Title: FNBP1L – Formin-binding protein 1-like, Homo sapiens (entries 1 to 266 of 533)

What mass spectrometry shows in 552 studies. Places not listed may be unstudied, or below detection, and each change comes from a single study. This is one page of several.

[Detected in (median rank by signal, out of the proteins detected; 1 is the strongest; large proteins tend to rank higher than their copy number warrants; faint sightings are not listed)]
  ACH-3P cells: no. 130 of 2600 (1 study)
  thoracic aorta: no. 300 of 6800 (1 study)
  mammary xenograft tumor (Homo sapiens with Mus musculus): no. 550 of 8100 (1 study)
  iPSC-derived neural cells: no. 620 of 8300 (1 study)
  pancreatic stroma: no. 550 of 5300 (1 study)
  iPSC-derived neuronal cells: no. 680 of 7600 (1 study)
  RERF-LC-KJ cells: no. 450 of 3300 (1 study)
  embryoid bodies: no. 730 of 7200 (1 study)
  BeWo b30 cells: no. 580 of 4000 (1 study)
  pluripotent stem cell-derived neurons: no. 610 of 4100 (1 study)
  anterior lens capsule: no. 750 of 5500 (1 study)
  iPSC-derived astrocytes (Homo sapiens with JC polyomavirus): no. 910 of 7600 (1 study)
  iPSC-derived retinal pigment epithelium: no. 990 of 7600 (1 study)
  small airway: no. 630 of 2600 (1 study)
  ovarian clear cell carcinoma cells: no. 980 of 6100 (1 study)
  medulloblastoma tumor: no. 1200 of 8300 (1 study)
  medulloblastoma: no. 1200 of 7700 (2 studies, 1200 to 1300)
  LS180 cells: no. 1500 of 11000 (1 study)
  luminal progenitor cells: no. 1100 of 5800 (1 study)
  K029A cells: no. 1200 of 6600 (1 study)
  stem cell-derived cerebral organoids: no. 1100 of 5600 (1 study)
  VCaP cells: no. 1200 of 6300 (2 studies, 980 to 1500)
  kidney tubular epithelial cells: no. 1500 of 9200 (1 study)
  cortical organoids: no. 1100 of 4900 (4 studies, 710 to 1500)
  H9 embryonic stem cells: no. 1100 of 4600 (1 study)
  CHME3 cells: no. 1000 of 3800 (1 study)
  cervical squamous cell carcinoma cells: no. 1400 of 6300 (1 study)
  pancreatic duct-like organoids: no. 1300 of 5200 (2 studies, 830 to 1700)
  induced neurons: no. 1300 of 5900 (5 studies, 380 to 1500)
  SK-BR-3 cells: no. 1300 of 5700 (2 studies, 1000 to 1600)
  SW620 cells: no. 1500 of 6800 (3 studies, 1300 to 2200)
  iPSC-derived neurons: no. 1500 of 6800 (6 studies, 110 to 3400)
  iPSC-derived dopaminergic neurons: no. 1700 of 8800 (1 study)
  dermal microvascular endothelial cells: no. 1500 of 6700 (2 studies, 480 to 2400)
  pluripotent stem cells: no. 1300 of 5600 (1 study)
  double-positive cells: no. 1400 of 5800 (1 study)
  LM2 cells: no. 1600 of 7400 (1 study)
  MCF7 and T47D cells: no. 1600 of 7400 (1 study)
  lung: no. 1800 of 8800 (3 studies, 1100 to 2800)
  SaOS-2 cells: no. 1400 of 5400 (2 studies, 1300 to 1600)
  tumor: no. 1600 of 6200 (1 study)
  DLD-1 cells: no. 1600 of 6600 (5 studies, 900 to 4000)
  KM12C cells: no. 1600 of 6800 (1 study)
  midbrain organoids: no. 1300 of 4400 (2 studies, 1100 to 1600)
  embryonic stem cells: no. 1700 of 7200 (5 studies, 920 to 4000)
  A-498 cells: no. 1800 of 7400 (1 study)
  blood platelets: no. 1200 of 3200 (3 studies, 830 to 1700)
  ARPE-19 cells: no. 1700 of 6600 (2 studies, 1500 to 1900)
  low-grade serous ovarian carcinoma cell lines: no. 1600 of 5500 (1 study)
  SNU-C5 cells (Homo sapiens with Escherichia coli): no. 2000 of 9100 (1 study)
  induced pluripotent stem cells: no. 1800 of 7200 (19 studies, middle half 1400 to 2000)
  naive pluripotent stem cells: no. 1400 of 4300 (1 study)
  cardiac endothelial cells: no. 2000 of 8400 (1 study)
  RD cells (Homo sapiens with Enterovirus A71): no. 1100 of 2600 (1 study)
  neurons: no. 1600 of 5800 (1 study)
  Calu-3 cells (Homo sapiens with Severe acute respiratory syndrome coronavirus 2): no. 1900 of 7400 (4 studies, 890 to 2000)
  SNU-C5 cells: no. 2000 of 8000 (1 study)
  BT-549 cells: no. 1800 of 7000 (3 studies, 910 to 2200)
  GP2d cells: no. 1700 of 6200 (1 study)
  renal proximal tubular epithelial cells: no. 1900 of 7500 (1 study)
  KM12SM cells: no. 1900 of 6700 (1 study)
  blood outgrowth endothelial cells: no. 2100 of 8300 (1 study)
  iPSC-derived astrocytes: no. 1900 of 6900 (3 studies, 1100 to 3000)
  renal proximal tubular epithelial cells (Homo sapiens with BK polyomavirus): no. 2000 of 7500 (1 study)
  iPSC-derived midbrain dopaminergic neurons: no. 1900 of 6800 (2 studies, 1500 to 2300)
  glomerulus: no. 990 of 1800 (3 studies, 730 to 1200)
  cerebral organoids: no. 1800 of 5700 (8 studies, middle half 1400 to 2100)
  frontal lobe: no. 1300 of 3000 (1 study)
  trophoblast stem cells: no. 1700 of 5200 (2 studies, 920 to 2400)
  SH-SY5Y cells: no. 2000 of 7500 (12 studies, middle half 1800 to 2600)
  Hs 578T cells: no. 1700 of 5500 (1 study)
  lung endothelial cells: no. 2200 of 8500 (1 study)
  retinal pigment epithelium: no. 2000 of 7100 (1 study)
  telencephalic organoids: no. 1800 of 5900 (1 study)
  prostate cancer organoids: no. 2000 of 7100 (1 study)
  iPSC-derived cortical neurons: no. 1800 of 5500 (2 studies, 1000 to 2600)
  KM12L4a cells: no. 1800 of 5600 (1 study)
  SW1710 cells: no. 1200 of 2500 (1 study)
  placenta barrier model: no. 2000 of 7000 (1 study)
  dermal lymphatic endothelial cells: no. 1700 of 4600 (1 study)
  Caco-2 cells (Homo sapiens with Severe acute respiratory syndrome coronavirus 2): no. 1800 of 5200 (3 studies, 1500 to 1900)
  endothelial cells: no. 1600 of 4300 (1 study)
  SK-N-SH cells (Homo sapiens with Severe acute respiratory syndrome coronavirus 2): no. 1700 of 4600 (1 study)
  iPSC-derived myoblasts: no. 1900 of 5700 (1 study)
  mammary epithelial and breast cancer cell lines: no. 1600 of 4300 (1 study)
  LS1034 cells: no. 2200 of 7900 (1 study)
  kidney cortex: no. 1700 of 4600 (2 studies, 1300 to 2100)
  Huh7 cells (Homo sapiens with SARS coronavirus): no. 2000 of 6500 (1 study)
  Calu-3 cells: no. 2200 of 7400 (2 studies, 1900 to 2500)
  stem cell-derived islets: no. 1800 of 4700 (1 study)
  kidney endothelial cells: no. 2400 of 8500 (1 study)
  patient-derived tumoroids: no. 2100 of 6600 (1 study)
  NB1 cells: no. 2400 of 8300 (2 studies, 1200 to 3500)
  MDA-MB-468 cells: no. 2100 of 6700 (3 studies, 1300 to 2400)
  differentiated neural progenitor cells: no. 2000 of 5900 (1 study)
  colorectal cancer organoids: no. 2100 of 6200 (3 studies, 600 to 2200)
  astrocytes (Homo sapiens with Severe acute respiratory syndrome coronavirus 2): no. 2000 of 5600 (1 study)
  hESC-derived organoids: no. 2200 of 7200 (1 study)
  NCI-H292 cells: no. 2100 of 6000 (1 study)
  aortic endothelial cells: no. 2100 of 6100 (2 studies, 1700 to 2500)
  glomeruli: no. 1700 of 4000 (2 studies, 1000 to 2300)
  intestinal epithelial cell monolayers: no. 2000 of 5500 (1 study)
  astrocytes (Homo sapiens with Human immunodeficiency virus 1 with Severe acute respiratory syndrome coronavirus 2): no. 2000 of 5600 (1 study)
  liver endothelial cells: no. 2500 of 8400 (1 study)
  lentoid bodies: no. 2500 of 8700 (1 study)
  A549-hACE2 cells (Homo sapiens with Severe acute respiratory syndrome coronavirus 2): no. 2300 of 6700 (1 study)
  enteroids: no. 2200 of 6300 (1 study)
  endothelial colony forming cells: no. 2500 of 8300 (1 study)
  neuroblastoma cells: no. 1700 of 3800 (1 study)
  induced hepatocytes: no. 2100 of 5900 (1 study)
  pancreatic β-like cell spheroids: no. 1400 of 2400 (1 study)
  brain endothelial cells: no. 2600 of 8500 (1 study)
  BT-474 cells: no. 2200 of 5800 (4 studies, 1600 to 3400)
  Hep3B2.1-7 cells: no. 2300 of 6600 (1 study)
  pancreatic neuroendocrine neoplasm: no. 2400 of 7000 (1 study)
  iPS cells: no. 1800 of 3800 (4 studies, 1300 to 2200)
  astrocytes: no. 2100 of 5600 (1 study)
  A549-hACE2 cells: no. 2300 of 6700 (1 study)
  ERα-CALUX cells: no. 2000 of 4700 (1 study)
  neural stem cell spheroids: no. 1500 of 2600 (1 study)
  platelets: no. 1700 of 3500 (4 studies, 900 to 2300)
  SK-MEL-28 cells: no. 3000 of 11000 (1 study)
  bronchial epithelial cells (Homo sapiens with Severe acute respiratory syndrome coronavirus 2): no. 2100 of 5400 (1 study)
  liver spheroids: no. 2200 of 5900 (1 study)
  pericytes (Homo sapiens with Severe acute respiratory syndrome coronavirus 2): no. 2300 of 6500 (1 study)
  HaCaT cells (Homo sapiens with Human alphaherpesvirus 1): no. 2200 of 5800 (1 study)
  pericytes (Homo sapiens with Human immunodeficiency virus 1 with Severe acute respiratory syndrome coronavirus 2): no. 2300 of 6500 (1 study)
  iPSC-derived cardiomyocyte differentiation culture: no. 1900 of 4400 (1 study)
  neural progenitor cells: no. 2500 of 7300 (3 studies, 1800 to 3000)
  NCI-H1568 cells: no. 2500 of 7200 (1 study)
  kidney tubulointerstitium: no. 2400 of 6800 (1 study)
  breast: no. 2200 of 5900 (1 study)
  NT2-D1 cells: no. 2100 of 4800 (1 study)
  breast tumor: no. 2200 of 5400 (2 studies)
  WM239A cells: no. 2500 of 7100 (1 study)
  SCaBER cells: no. 2200 of 5400 (1 study)
  colon organoids: no. 2200 of 5400 (2 studies, 2100 to 2300)
  IMR-32 cells: no. 1700 of 3200 (1 study)
  exocrine pancreas parenchyma: no. 2300 of 5900 (1 study)
  Caco-2 cells: no. 2400 of 6000 (4 studies, 1800 to 2700)
  HUVEC: no. 2600 of 7500 (4 studies, 1800 to 3500)
  bronchial epithelial cells (Homo sapiens with Severe acute respiratory syndrome-related coronavirus): no. 2200 of 5400 (1 study)
  ABC-1 cells: no. 1800 of 3300 (1 study)
  1321N1 cells: no. 3200 of 11000 (1 study)
  colon cancer cells: no. 2400 of 6100 (1 study)
  DAOY cells: no. 2400 of 5900 (2 studies, 1400 to 3300)
  cancer cell lines: no. 2600 of 6900 (2 studies, 2300 to 2900)
  T47D cells: no. 2300 of 5600 (5 studies, 1500 to 3500)
  urothelial cells: no. 2700 of 7500 (1 study)
  pancreatic tumor: no. 2900 of 8200 (2 studies, 2200 to 3500)
  A549 cells (Homo sapiens with Simian adenovirus Y25 with Severe acute respiratory syndrome coronavirus 2): no. 2500 of 6400 (1 study)
  bronchial epithelial cells: no. 2300 of 5500 (1 study)
  iPSC-derived cardioids: no. 2100 of 4600 (1 study)
  RD cells: no. 2800 of 7700 (2 studies, 2100 to 3500)
  Ewing sarcoma cells: no. 2700 of 7300 (1 study)
  Ishikawa cells: no. 2600 of 6800 (1 study)
  iPSC-derived microglia: no. 2600 of 6500 (1 study)
  hepatocyte-like cells: no. 1800 of 3300 (1 study)
  neuroepithelial stem cells: no. 1800 of 3200 (1 study)
  HT-29 cells: no. 2900 of 8300 (4 studies, 1800 to 4100)
  MD55A3 cells: no. 2800 of 7700 (1 study)
  MFM223 and MDA-MB-231 cells: no. 2700 of 6900 (1 study)
  JHOC-5 cells: no. 2700 of 6900 (2 studies, 2600 to 2800)
  skeletal muscle fibers: no. 1800 of 3200 (1 study)
  glioma stem cells: no. 3000 of 8500 (2 studies, 1700 to 4300)
  urothelial cells (Homo sapiens with BK polyomavirus): no. 2800 of 7500 (1 study)
  osteosarcoma cells: no. 2700 of 7100 (1 study)
  pancreas: no. 2400 of 5400 (2 studies, 2200 to 2700)
  KURAMOCHI cells: no. 2400 of 5100 (1 study)
  brain organoids (Homo sapiens with Oropouche virus): no. 2400 of 5200 (1 study)
  HK-2 cells (Homo sapiens with Severe acute respiratory syndrome coronavirus 2): no. 2200 of 4300 (1 study)
  mesangial cells: no. 2700 of 6800 (1 study)
  colon goblet cells: no. 2700 of 6800 (1 study)
  MIA PaCa-2 cells: no. 2700 of 6500 (4 studies, 2000 to 5600)
  myocardium: no. 2600 of 6000 (1 study)
  EBC-1 cells: no. 2800 of 7100 (1 study)
  IGROV1 cells: no. 2400 of 5200 (1 study)
  internal thoracic artery endothelial cells: no. 1800 of 3000 (1 study)
  keratinocytes: no. 2100 of 4000 (2 studies, 1800 to 2500)
  Huh7 cells: no. 2900 of 7600 (7 studies, 2300 to 4500)
  pancreatic cancer cell lines: no. 2000 of 3500 (1 study)
  liver sinusoidal endothelial cells: no. 2800 of 6800 (1 study)
  prostate cancer cells: no. 3400 of 9600 (1 study)
  OMM2.5 cells: no. 2000 of 3400 (1 study)
  LNCaP AI cells: no. 2800 of 6700 (1 study)
  trophectoderm-like cells: no. 3200 of 8600 (1 study)
  intestinal organoid monolayers (Homo sapiens with microbial community): no. 2700 of 6300 (1 study)
  pericytes: no. 2800 of 6500 (1 study)
  OVCAR-8 cells: no. 2800 of 6300 (2 studies, 2300 to 3200)
  glioblastoma cells: no. 3000 of 7200 (1 study)
  hepatic progenitor cells: no. 2000 of 3400 (1 study)
  Huh1 cells: no. 2700 of 5900 (2 studies, 2600 to 2800)
  cultured breast cell line: no. 2900 of 6900 (1 study)
  A549-ACE2 cells (Homo sapiens with Severe acute respiratory syndrome coronavirus 2): no. 2700 of 6000 (2 studies, 1700 to 3800)
  heart: no. 2300 of 4400 (1 study)
  GSC456 glioblastoma stem cells: no. 3000 of 7000 (1 study)
  HT-1080 cells: no. 3300 of 8500 (2 studies, 2800 to 3700)
  A549 cells: no. 3000 of 7200 (19 studies, middle half 2600 to 4000)
  A549-ACE2 cells: no. 2700 of 6000 (2 studies, 1700 to 3800)
  coronary artery endothelial cells: no. 2400 of 4700 (3 studies, 2100 to 2900)
  AGS cells: no. 2800 of 6400 (2 studies, 2300 to 3400)
  brainstem organoids: no. 1900 of 3000 (1 study)
  NBL-S cells: no. 2200 of 3900 (1 study)
  Huh7 cells (Homo sapiens with Severe acute respiratory syndrome coronavirus 2): no. 2700 of 5900 (2 studies, 1100 to 4400)
  22Rv1 cells: no. 2700 of 5600 (6 studies, 2200 to 3100)
  gastric cancer cell lines: no. 3100 of 7500 (1 study)
  giant cell tumor of bone cells: no. 3000 of 7000 (1 study)
  D283 Med cells: no. 3500 of 9600 (1 study)
  hippocampal graft (Homo sapiens with Mus musculus): no. 3200 of 7600 (1 study)
  LM3 cells: no. 2600 of 5300 (1 study)
  HFFF-TERT fibroblasts (Homo sapiens with Human betaherpesvirus 5): no. 3200 of 7800 (1 study)
  podocytes: no. 2000 of 2900 (1 study)
  choroid plexus organoids: no. 2900 of 6300 (1 study)
  KBM-7 cells: no. 3200 of 7500 (1 study)
  T-REx-293 cells: no. 3500 of 8900 (1 study)
  coronary artery smooth muscle cells: no. 2300 of 4000 (1 study)
  foreskin fibroblasts: no. 3500 of 9000 (1 study)
  SK-MEL-2 cells: no. 3300 of 8000 (1 study)
  OVCAR-3 cells: no. 3500 of 8700 (2 studies, 3300 to 3600)
  colon: no. 2500 of 4600 (4 studies, 1400 to 3000)
  OE33 cells: no. 2300 of 3700 (1 study)
  iPSC-derived endothelial cells: no. 3100 of 6700 (1 study)
  NCI-H2030 cells: no. 3000 of 6500 (2 studies, 3000 to 3100)
  hTERT RPE-1 cells: no. 3300 of 7800 (2 studies, 3000 to 3600)
  LX-2 cells: no. 3200 of 7300 (2 studies, 2800 to 3600)
  nasal mucosa: no. 2400 of 4000 (1 study)
  AsPC-1 cells: no. 2800 of 5300 (2 studies)
  PC-3 cells: no. 3200 of 6900 (7 studies, 2900 to 4400)
  SW480 and SW620 cells: no. 2300 of 3700 (1 study)
  HPAC cells: no. 3000 of 6100 (1 study)
  aortic smooth muscle cells: no. 2800 of 5300 (1 study)
  ChiPS4 cells: no. 2400 of 3900 (1 study)
  neural stem cells: no. 3500 of 8400 (2 studies, 3200 to 3800)
  T-ALL cells: no. 3300 of 7500 (1 study)
  perirhinal cortex: no. 2700 of 4900 (1 study)
  umbilical vein endothelial cells: no. 3000 of 5900 (3 studies, 1900 to 3400)
  MCF10A cells: no. 3300 of 7300 (4 studies, 2900 to 4500)
  LS174T cells: no. 2700 of 4700 (2 studies, 2300 to 3100)
  SNU-423 cells: no. 3200 of 6600 (1 study)
  NLF cells: no. 2400 of 3600 (1 study)
  peripheral blood mononuclear cells: no. 3200 of 6500 (2 studies, 2500 to 3800)
  synovial membrane: no. 3300 of 7000 (1 study)
  OE19 cells: no. 2300 of 3200 (1 study)
  jejunal enterocytes: no. 3100 of 6200 (1 study)
  U2OS cells: no. 3300 of 6700 (11 studies, middle half 2900 to 3800)
  lung microvascular endothelial cells: no. 2700 of 4600 (1 study)
  endometrium: no. 2500 of 4000 (1 study)
  metastatic pancreatic ductal adenocarcinoma tumor: no. 3300 of 7000 (1 study)
  soleus muscle: no. 3000 of 5800 (1 study)
  A549 cells (Homo sapiens with Influenza A virus): no. 3800 of 8800 (2 studies, 3700 to 3900)
  MDA-MB-231 cells: no. 3200 of 6400 (14 studies, middle half 1700 to 4200)
  MEL202 R625G-DEG cells: no. 3600 of 7900 (1 study)
  iPSC-derived cardiac cells: no. 3300 of 6800 (1 study)
  BT-20 cells: no. 3600 of 8100 (1 study)
  RKO cells: no. 3400 of 7100 (4 studies, 2900 to 3800)
  ovarian tumor: no. 3500 of 7300 (3 studies, 2500 to 3700)
  SW1990 cells: no. 3400 of 7000 (1 study)
  ovarian carcinoma: no. 2700 of 4400 (1 study)
  HEK293 cells: no. 3500 of 7300 (18 studies, middle half 2900 to 4300)
  left ventricle: no. 3200 of 6200 (3 studies, 3000 to 4500)
  PANC-1 cells: no. 3500 of 7200 (4 studies, 1100 to 4000)
  organotypic epidermis: no. 3400 of 6700 (1 study)
  pancreatic islets: no. 2800 of 4700 (3 studies, 2400 to 4100)
  GAMG cells: no. 3500 of 7000 (2 studies, 3400 to 3500)
  RCC4 cells: no. 3300 of 6300 (1 study)
  cancer-associated fibroblasts: no. 3400 of 6700 (2 studies, 3000 to 3900)